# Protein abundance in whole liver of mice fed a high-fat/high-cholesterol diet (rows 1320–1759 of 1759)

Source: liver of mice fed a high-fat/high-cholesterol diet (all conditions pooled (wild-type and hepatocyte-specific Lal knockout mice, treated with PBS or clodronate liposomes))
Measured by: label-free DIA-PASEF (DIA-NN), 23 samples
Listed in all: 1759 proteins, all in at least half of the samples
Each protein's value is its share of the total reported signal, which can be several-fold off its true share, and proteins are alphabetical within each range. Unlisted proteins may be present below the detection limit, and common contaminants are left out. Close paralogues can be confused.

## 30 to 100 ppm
APOBEC1 complementation factor (A1cf); Alanyl-tRNA editing protein Aarsd1 (Aarsd1); ATP-binding cassette sub-family A member 6 (Abca6); Phosphatidylcholine translocator ABCB4 (Abcb4); ATP-binding cassette sub-family C member 6 (Abcc6); ATP-binding cassette sub-family F member 1 (Abcf1); Lysophosphatidic acid phosphatase type 6 (Acp6); Long-chain-fatty-acid--CoA ligase 4 (Acsl4); Acyl-coenzyme A synthetase ACSM3, mitochondrial (Acsm3); Acetyl-coenzyme A synthetase, cytoplasmic (Acss2); Alpha-actinin-2 (Actn2); Acylphosphatase-1 (Acyp1); Proteasomal ubiquitin receptor ADRM1 (Adrm1); Adenylosuccinate lyase (Adsl); Adenylosuccinate synthetase isozyme 2 (Adss2); Mitochondrial inner membrane m-AAA protease component AFG3L2 (Afg3l2); Aminoacyl tRNA synthase complex-interacting multifunctional protein 1 (Aimp1); Adenylate kinase isoenzyme 1 (Ak1); 1,5-anhydro-D-fructose reductase (Akr1e2); Protein AMBP (Ambp); Acidic leucine-rich nuclear phosphoprotein 32 family member B (Anp32b); AP-2 complex subunit sigma (Ap2s1); Apoptosis inhibitor 5 (Api5); Beta-2-glycoprotein 1 (Apoh); MICOS complex subunit Mic27 (Apool); ADP-ribosylation factor 6 (Arf6); Rho GDP-dissociation inhibitor 2 (Arhgdib); PRA1 family protein 3 (Arl6ip5).
Actin-related protein 2/3 complex subunit 5-like protein (Arpc5l); cAMP-regulated phosphoprotein 19 (Arpp19); Asialoglycoprotein receptor 2 (Asgr2); 60 kDa lysophospholipase (Aspg); Aspartyl/asparaginyl beta-hydroxylase (Asph); Ubiquitin-like-conjugating enzyme ATG3 (Atg3); V-type proton ATPase subunit d 1 (Atp6v0d1); V-type proton ATPase subunit H (Atp6v1h); Zinc-alpha-2-glycoprotein (Azgp1); BAG family molecular chaperone regulator 3 (Bag3); Apoptosis regulator BAX (Bax); BolA-like protein 1 (Bola1); Bisphosphoglycerate mutase (Bpgm); Bone marrow stromal antigen 2 (Bst2); Carbonic anhydrase 5A, mitochondrial (Ca5a); Calcium-binding protein 39 (Cab39); Calcyclin-binding protein (Cacybp); Calpain-2 catalytic subunit (Capn2); Calpain small subunit 1 (Capns1); F-actin-capping protein subunit alpha-1 (Capza1); Calcium-regulated heat stable protein 1 (Carhsp1); Caspase-6 (Casp6); Calpastatin (Cast); Caveolin-1 (Cav1); Chromobox protein homolog 3 (Cbx3); PAT complex subunit CCDC47 (Ccdc47); Platelet glycoprotein 4 (Cd36); Leukocyte surface antigen CD47 (Cd47).
Macrosialin (Cd68); Cytidine deaminase (Cda); CDK5 regulatory subunit-associated protein 3 (Cdk5rap3); Acylcarnitine hydrolase (Ces2c); Complement factor B (Cfb); Complement factor D (Cfd); Chitinase-like protein 3 (Chil3); Charged multivesicular body protein 4b (Chmp4b); C-type lectin domain family 4 member F (Clec4f); ATP-dependent clpX-like chaperone, mitochondrial (Clpx); Collagen alpha-2(VI) chain (Col6a2); COP9 signalosome complex subunit 4 (Cops4); Ubiquinone biosynthesis O-methyltransferase, mitochondrial (Coq3); 2-methoxy-6-polyprenyl-1,4-benzoquinol methylase, mitochondrial (Coq5); Coronin-1A (Coro1a); Coronin-1C (Coro1c); Cytochrome c oxidase copper chaperone (Cox17); Cytochrome c oxidase assembly protein COX20, mitochondrial (Cox20); Adapter molecule crk (Crk); Cytoplasmic FMR1-interacting protein 1 (Cyfip1); Cytoglobin (Cygb); Cytochrome P450 2D9 (Cyp2d9); Cytochrome P450 2J5 (Cyp2j5); Cytochrome P450 4V2 (Cyp4v2); Death-associated protein 1 (Dap); DAZ-associated protein 1 (Dazap1); Drebrin-like protein (Dbnl); Dynactin subunit 2 (Dctn2).
Aromatic-L-amino-acid decarboxylase (Ddc); DDRGK domain-containing protein 1 (Ddrgk1); Protein DEK (Dek); Deoxyribose-phosphate aldolase (Dera); Derlin-1 (Derl1); Delta(24)-sterol reductase (Dhcr24); Dehydrogenase/reductase SDR family member 11 (Dhrs11); 2-oxoadipate dehydrogenase complex component E1 (Dhtkd1); ATP-dependent RNA helicase DHX15 (Dhx15); ATP-dependent RNA helicase A (Dhx9); Disks large homolog 1 (Dlg1); DnaJ homolog subfamily A member 3, mitochondrial (Dnaja3); DnaJ homolog subfamily B member 4 (Dnajb4); Dynamin-1-like protein (Dnm1l); Dynamin-2 (Dnm2); Dipeptidyl peptidase 2 (Dpp7); Desmoglein-2 (Dsg2); Dual specificity protein phosphatase 3 (Dusp3); Cytoplasmic dynein 1 intermediate chain 2 (Dync1i2); Cytoplasmic dynein 1 light intermediate chain 1 (Dync1li1); Dynein light chain 1, cytoplasmic (Dynll1); EH domain-containing protein 4 (Ehd4); Eukaryotic translation initiation factor 2A (Eif2a); Eukaryotic initiation factor 4A-III (Eif4a3); Eukaryotic translation initiation factor 4B (Eif4b); Eukaryotic translation initiation factor 4E (Eif4e); Eukaryotic translation initiation factor 5B (Eif5b); Very long chain fatty acid elongase 5 (Elovl5).
ER membrane protein complex subunit 1 (Emc1); Endonuclease G, mitochondrial (Endog); Beta-enolase (Eno3); Protein 4.1 (Epb41); Epsin-1 (Epn1); Epidermal growth factor receptor kinase substrate 8-like protein 2 (Eps8l2); Erlin-2 (Erlin2); Extended synaptotagmin-1 (Esyt1); Eukaryotic peptide chain release factor subunit 1 (Etf1); Ethanolamine-phosphate phospho-lyase (Etnppl); Fatty-acid amide hydrolase 1 (Faah); Acyl-CoA (8-3)-desaturase (Fads1); Oxaloacetate tautomerase FAHD1, mitochondrial (Fahd1); Oxaloacetate tautomerase Fahd2a, mitochondrial (Fahd2a); Protein Noxp20 (Fam114a1); Low affinity immunoglobulin gamma Fc region receptor II (Fcgr2); IgG receptor FcRn large subunit p51 (Fcgrt); NADPH:adrenodoxin oxidoreductase, mitochondrial (Fdxr); FGGY carbohydrate kinase domain-containing protein (Fggy); Mitochondrial fission 1 protein (Fis1); Peptidyl-prolyl cis-trans isomerase FKBP11 (Fkbp11); Peptidyl-prolyl cis-trans isomerase FKBP5 (Fkbp5); Peptidyl-prolyl cis-trans isomerase FKBP8 (Fkbp8); Flotillin-1 (Flot1); Flotillin-2 (Flot2); Dimethylaniline monooxygenase [N-oxide-forming] 2 (Fmo2); Far upstream element-binding protein 1 (Fubp1); Ras GTPase-activating protein-binding protein 2 (G3bp2).
Lysosomal alpha-glucosidase (Gaa); UDP-glucose 4-epimerase (Gale); N-acetylgalactosamine kinase (Galk2); Glycine--tRNA ligase (Gars1); Trifunctional purine biosynthetic protein adenosine-3 (Gart); GTP cyclohydrolase 1 (Gch1); Stalled ribosome sensor GCN1 (Gcn1); Rab GDP dissociation inhibitor alpha (Gdi1); ATPase GET3 (Get3); FAD-linked sulfhydryl oxidase ALR (Gfer); Elongation factor G, mitochondrial (Gfm1); Vitamin K-dependent gamma-carboxylase (Ggcx); GTPase IMAP family member 4 (Gimap4); Beta-galactosidase (Glb1); Mannose-1-phosphate guanylyltransferase regulatory subunit alpha (Gmppa); Mannose-1-phosphate guanylyltransferase catalytic subunit beta (Gmppb); GMP synthase [glutamine-hydrolyzing] (Gmps); Guanine nucleotide-binding protein G(I)/G(S)/G(O) subunit gamma-12 (Gng12); N-acetylglucosamine-6-sulfatase (Gns); COP9 signalosome complex subunit 1 (Gps1); Progranulin (Grn); Eukaryotic peptide chain release factor GTP-binding subunit ERF3A (Gspt1); Glutathione S-transferase Mu 4 (Gstm4); Glutathione S-transferase Mu 6 (Gstm6); Beta-glucuronidase (Gusb); Histidine--tRNA ligase, cytoplasmic (Hars1); Signal peptide peptidase (Hm13); Porphobilinogen deaminase (Hmbs).
Hydroxymethylglutaryl-CoA synthase, cytoplasmic (Hmgcs1); High mobility group nucleosome-binding domain-containing protein 5 (Hmgn5); Heme oxygenase 2 (Hmox2); Heterogeneous nuclear ribonucleoprotein A0 (Hnrnpa0); Heterogeneous nuclear ribonucleoprotein U-like protein 1 (Hnrnpul1); Heterochromatin protein 1-binding protein 3 (Hp1bp3); 15-hydroxyprostaglandin dehydrogenase [NAD(+)] (Hpgd); Histidine-rich glycoprotein (Hrg); Estradiol 17-beta-dehydrogenase 11 (Hsd17b11); 3 beta-hydroxysteroid dehydrogenase type 7 (Hsd3b7); Heat shock 70 kDa protein 1B (Hspa1b/Hspa1a); Basement membrane-specific heparan sulfate proteoglycan core protein (Hspg2); Protein HTATIP2 (Htatip2); Serine protease HTRA2, mitochondrial (Htra2); Isoleucine--tRNA ligase, cytoplasmic (Iars1); Isoleucine--tRNA ligase, mitochondrial (Iars2); Indoleamine 2,3-dioxygenase 2 (Ido2); Interferon-induced transmembrane protein 2 (Ifitm2); Immunoglobulin-binding protein 1 (Igbp1); Interleukin enhancer-binding factor 3 (Ilf3); Scaffold protein ILK (Ilk); Ras GTPase-activating-like protein IQGAP1 (Iqgap1); Iron-sulfur cluster assembly enzyme ISCU (Iscu); IST1 homolog (Ist1); Inosine triphosphate pyrophosphatase (Itpa); BTB/POZ domain-containing protein KCTD12 (Kctd12); KH domain-containing, RNA-binding, signal transduction-associated protein 1 (Khdrbs1); Importin subunit alpha-4 (Kpna3).
L-2-hydroxyglutarate dehydrogenase, mitochondrial (L2hgdh); Lysocardiolipin acyltransferase 1 (Lclat1); L-lactate dehydrogenase B chain (Ldhb); Mitochondrial proton/calcium exchanger protein (Letm1); Legumain (Lgmn); LIM domain and actin-binding protein 1 (Lima1); Protein lin-7 homolog A (Lin7a); Lon protease homolog 2, peroxisomal (Lonp2); Lysophospholipid acyltransferase 5 (Lpcat3); Alpha-2-macroglobulin receptor-associated protein (Lrpap1); U6 snRNA-associated Sm-like protein LSm8 (Lsm8); Lipolysis-stimulated lipoprotein receptor (Lsr); Lactotransferrin (Ltf); Putative RNA-binding protein Luc7-like 2 (Luc7l2); Acyl-protein thioesterase 2 (Lypla2); Lysophospholipase-like protein 1 (Lyplal1); Mannosyl-oligosaccharide 1,2-alpha-mannosidase IA (Man1a1); Alpha-mannosidase 2 (Man2a1); Lysosomal alpha-mannosidase (Man2b1); Microtubule-associated protein 4 (Map4); Mitogen-activated protein kinase 3 (Mapk3); Microtubule-associated protein RP/EB family member 1 (Mapre1); Myristoylated alanine-rich C-kinase substrate (Marcks); MARCKS-related protein (Marcksl1); Mitochondrial antiviral-signaling protein (Mavs); Mannose-binding protein A (Mbl1); Muscleblind-like protein 1 (Mbnl1); Melanoma inhibitory activity protein 2 (Mia2).
Transport and Golgi organization protein 1 homolog (Mia3); Protein MIX23 (Mix23); Malectin (Mlec); Mannose-P-dolichol utilization defect 1 protein (Mpdu1); Mitochondrial inner membrane protein Mpv17 (Mpv17); Ribosome-recycling factor, mitochondrial (Mrrf); Metaxin-1 (Mtx1); Murinoglobulin-2 (Mug2); Major urinary protein 3 (Mup3); Myb-binding protein 1A (Mybbp1a); c-Myc-binding protein (Mycbp); Myeloid-derived growth factor (Mydgf); Myosin-11 (Myh11); Myosin-7 (Myh7); Myosin regulatory light polypeptide 9 (Myl9); Unconventional myosin-Ib (Myo1b); NAD kinase 2, mitochondrial (Nadk2); N-acetylglutamate synthase, mitochondrial (Nags); N-acetylneuraminate-9-phosphate synthase (Nans); Arylamine N-acetyltransferase 2 (Nat2); NADH dehydrogenase [ubiquinone] 1 beta subcomplex subunit 7 (Ndufb7); Cysteine desulfurase (Nfs1); Neutrophilic granule protein (Ngp); NHL repeat-containing protein 2 (Nhlrc2); Glycylpeptide N-tetradecanoyltransferase 1 (Nmt1); Nucleolar protein 56 (Nop56); Puromycin-sensitive aminopeptidase (Npepps); Sterol-4-alpha-carboxylate 3-dehydrogenase, decarboxylating (Nsdhl).
Cytosolic 5'-nucleotidase 3A (Nt5c3a); NAD-capped RNA hydrolase NUDT12 (Nudt12); OCIA domain-containing protein 2 (Ociad2); Dynamin-like GTPase OPA1, mitochondrial (Opa1); Ubiquitin thioesterase OTUB1 (Otub1); 3-oxoacyl-[acyl-carrier-protein] synthase, mitochondrial (Oxsm); Serine/threonine-protein kinase OSR1 (Oxsr1); Ig alpha chain C region (P01878); P2X purinoceptor 4 (P2rx4); Protein kinase C and casein kinase II substrate protein 3 (Pacsin3); Platelet-activating factor acetylhydrolase IB subunit beta (Pafah1b1); Protein PALS2 (Pals2); Pterin-4-alpha-carbinolamine dehydratase 2 (Pcbd2); PEST proteolytic signal-containing nuclear protein (Pcnp); Prenylcysteine oxidase 1 (Pcyox1); Programmed cell death protein 4 (Pdcd4); Programmed cell death protein 5 (Pdcd5); Pyridoxal-dependent decarboxylase domain-containing protein 1 (Pdxdc1); Xaa-Pro dipeptidase (Pepd); Peroxisomal membrane protein PEX14 (Pex14); Prefoldin subunit 1 (Pfdn1); 6-phosphofructo-2-kinase/fructose-2,6-bisphosphatase 1 (Pfkfb1); Phosphopentomutase (Pgm2); Phosphoacetylglucosamine mutase (Pgm3); Glycerol-3-phosphate phosphatase (Pgp); Phytanoyl-CoA dioxygenase domain-containing protein 1 (Phyhd1); Phosphatidylinositol-binding clathrin assembly protein (Picalm); Phosphatidylinositol transfer protein alpha isoform (Pitpna).
Plakophilin-2 (Pkp2); Group XIIB secretory phospholipase A2-like protein (Pla2g12b); Serum paraoxonase/arylesterase 2 (Pon2); Protein phosphatase 1A (Ppm1a); Serine/threonine-protein phosphatase PP1-alpha catalytic subunit (Ppp1ca); Protein phosphatase 1 regulatory subunit 7 (Ppp1r7); Serine/threonine-protein phosphatase 2A catalytic subunit alpha isoform (Ppp2ca); Serine/threonine-protein phosphatase 5 (Ppp5c); Palmitoyl-protein thioesterase 1 (Ppt1); cAMP-dependent protein kinase type II-alpha regulatory subunit (Prkar2a); Phosphoribosyl pyrophosphate synthase-associated protein 1 (Prpsap1); Peroxiredoxin-like 2A (Prxl2a); Proteasome subunit beta type-3 (Psmb3); Proteasome subunit beta type-5 (Psmb5); 26S proteasome non-ATPase regulatory subunit 14 (Psmd14); 26S proteasome non-ATPase regulatory subunit 5 (Psmd5); 26S proteasome non-ATPase regulatory subunit 8 (Psmd8); Prostaglandin E synthase 2 (Ptges2); Prostaglandin reductase-3 (Ptgr3); Serine/threonine-protein phosphatase 2A activator (Ptpa); Parvalbumin alpha (Pvalb); Ras-related protein Rab-2A (Rab2a); Ras-related protein Rab-32 (Rab32); Ras-related protein Rab-5A (Rab5a); Ras-related protein Rab-6A (Rab6a); Ras-related protein Rab-8A (Rab8a); Ras-related protein Rab-9A (Rab9a); Ras-related C3 botulinum toxin substrate 2 (Rac2).
RNA-binding protein Raly (Raly); Histone-binding protein RBBP4 (Rbbp4); Histone-binding protein RBBP7 (Rbbp7); RNA-binding protein 14 (Rbm14); RNA-binding protein 3 (Rbm3); RNA-binding protein 8A (Rbm8a); RNA-binding protein with multiple splicing (Rbpms); Protein RCC2 (Rcc2); Retinol dehydrogenase 16 (Rdh16); Protein RER1 (Rer1); Aminopeptidase B (Rnpep); Large ribosomal subunit protein eL43 (Rpl37a); Ras-related protein R-Ras (Rras); RuvB-like 1 (Ruvbl1); Small COPII coat GTPase SAR1A (Sar1a); Sec1 family domain-containing protein 1 (Scfd1); Signal peptidase complex catalytic subunit SEC11A (Sec11a); Protein transport protein Sec24A (Sec24a); Translocation protein SEC63 homolog (Sec63); Selenium-binding protein 2 (Selenbp2); Protein adenylyltransferase SelO, mitochondrial (Selenoo); Selenide, water dikinase 1 (Sephs1); Septin-2 (Septin2); Septin-7 (Septin7); Septin-9 (Septin9); Serine protease inhibitor A3N (Serpina3n); Corticosteroid-binding globulin (Serpina6); Leukocyte elastase inhibitor A (Serpinb1a).
Heparin cofactor 2 (Serpind1); Alpha-2-antiplasmin (Serpinf2); Plasma protease C1 inhibitor (Serping1); Splicing factor 3A subunit 1 (Sf3a1); Splicing factor 3B subunit 1 (Sf3b1); Sideroflexin-2 (Sfxn2); Sideroflexin-5 (Sfxn5); Monocarboxylate transporter 1 (Slc16a1); Solute carrier family 22 member 27 (Slc22a27); Mitochondrial adenyl nucleotide antiporter SLC25A24 (Slc25a24); Sulfate anion transporter 1 (Slc26a1); Equilibrative nucleoside transporter 1 (Slc29a1); Solute carrier family 22 member 18 (Slc67a1); Sodium- and chloride-dependent GABA transporter 2 (Slc6a13); Synaptosomal-associated protein 23 (Snap23); U1 small nuclear ribonucleoprotein 70 kDa (Snrnp70); Beta-1-syntrophin (Sntb1); Sorting nexin-12 (Snx12); Sorting nexin-6 (Snx6); Extracellular superoxide dismutase [Cu-Zn] (Sod3); Signal peptidase complex subunit 3 (Spcs3); Signal recognition particle receptor subunit beta (Srprb); Serine/arginine repetitive matrix protein 2 (Srrm2); Serine/arginine-rich splicing factor 6 (Srsf6); Single-stranded DNA-binding protein, mitochondrial (Ssbp1); Signal transducer and activator of transcription 1 (Stat1); Signal transducer and activator of transcription 3 (Stat3); Stromal interaction molecule 1 (Stim1).
Serine/threonine-protein kinase 24 (Stk24); Stomatin (Stom); Stomatin-like protein 2, mitochondrial (Stoml2); Serine-threonine kinase receptor-associated protein (Strap); Dolichyl-diphosphooligosaccharide--protein glycosyltransferase subunit STT3B (Stt3b); Syntaxin-7 (Stx7); Synapse-associated protein 1 (Syap1); Transforming growth factor-beta-induced protein ig-h3 (Tgfbi); Thyroid hormone receptor-associated protein 3 (Thrap3); Mitochondrial import inner membrane translocase subunit Tim10 (Timm10); Mitochondrial import inner membrane translocase subunit TIM44 (Timm44); Mitochondrial import inner membrane translocase subunit Tim8 B (Timm8b); Tight junction protein 1 (Tjp1); Transmembrane protein 135 (Tmem135); Cell cycle control protein 50A (Tmem30a); Transmembrane protein 33 (Tmem33); Transportin-1 (Tnpo1); Mitochondrial import receptor subunit TOM20 homolog (Tomm20); Torsin-1A-interacting protein 1 (Tor1aip1); Tumor protein D52 (Tpd52); Translin (Tsn); Thioredoxin domain-containing protein 12 (Txndc12); Thioredoxin reductase 2, mitochondrial (Txnrd2); Splicing factor U2AF 65 kDa subunit (U2af2); Ubiquitin-conjugating enzyme E2 K (Ube2k); NEDD8-conjugating enzyme Ubc12 (Ube2m); Ubiquilin-1 (Ubqln1); Ubiquitin-fold modifier-conjugating enzyme 1 (Ufc1).
Beta-ureidopropionase (Upb1); Uridine phosphorylase 2 (Upp2); Ubiquitin carboxyl-terminal hydrolase 14 (Usp14); Vacuolar protein-sorting-associated protein 25 (Vps25); Vacuolar protein sorting-associated protein 4B (Vps4b); Vitronectin (Vtn); WW domain-binding protein 2 (Wbp2); Exportin-1 (Xpo1); BUB3-interacting and GLEBS motif-containing protein ZNF207 (Znf207); Zyxin (Zyx).

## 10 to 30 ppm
Acetoacetyl-CoA synthetase (Aacs); Iron-sulfur clusters transporter ABCB7, mitochondrial (Abcb7); Arfaptin-1 (Arfip1); Rho GTPase-activating protein 1 (Arhgap1); Brain acid soluble protein 1 (Basp1); CD2-associated protein (Cd2ap); Cingulin (Cgn); Chromatin target of PRMT1 protein (Chtop); Nucleolar RNA helicase 2 (Ddx21); Developmentally-regulated GTP-binding protein 1 (Drg1); Glutamyl aminopeptidase (Enpep); F-box only protein 6 (Fbxo6); 3-keto-steroid reductase/17-beta-hydroxysteroid dehydrogenase 7 (Hsd17b7); Isocitrate dehydrogenase [NAD] subunit gamma 1, mitochondrial (Idh3g); Inhibitor of carbonic anhydrase (Inhca); Iron-sulfur cluster assembly 2 homolog, mitochondrial (Isca2); Serine beta-lactamase-like protein LACTB, mitochondrial (Lactb); Ragulator complex protein LAMTOR1 (Lamtor1); Leucine-rich repeat flightless-interacting protein 1 (Lrrfip1); Protein MEMO1 (Memo1); Large ribosomal subunit protein mL39 (Mrpl39); N-acetyl-D-glucosamine kinase (Nagk); NFU1 iron-sulfur cluster scaffold homolog, mitochondrial (Nfu1); Nuclear pore complex protein Nup93 (Nup93); Poly [ADP-ribose] polymerase 1 (Parp1); Pirin (Pir); Partner of Y14 and mago (Pym1); Translocation protein SEC62 (Sec62).
Solute carrier organic anion transporter family member 1A6 (Slco1a6); U5 small nuclear ribonucleoprotein 200 kDa helicase (Snrnp200); Translational activator of cytochrome c oxidase 1 (Taco1); Tapasin (Tapbp); Transmembrane 9 superfamily member 2 (Tm9sf2); Ufm1-specific protease 2 (Ufsp2); Tryptophan--tRNA ligase, cytoplasmic (Wars1).

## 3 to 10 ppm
Putative hydrolase DDAH2 (Ddah2); Programmed cell death protein 6 (Pdcd6); Bax inhibitor 1 (Tmbim6).